Title: Rattus norvegicus Sharpin (Sharpin)

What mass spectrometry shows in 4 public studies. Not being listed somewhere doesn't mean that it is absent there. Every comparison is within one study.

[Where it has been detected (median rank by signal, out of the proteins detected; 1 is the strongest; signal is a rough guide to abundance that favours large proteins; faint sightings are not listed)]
* neurointermediate lobe of pituitary | rank 4900 of 7400 (2 studies, 4700 to 5100)

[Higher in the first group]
* rat PC12 cells (total cell lysate) | ATG5 knockout vs wild type | quantified only in ATG5 KO (n=3)

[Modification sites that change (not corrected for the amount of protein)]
* S307 phosphorylation (Q9EQL9): kidney of Wistar rats | cyclosporine A (3 days) vs saline vehicle | 1.4-fold higher (n=4)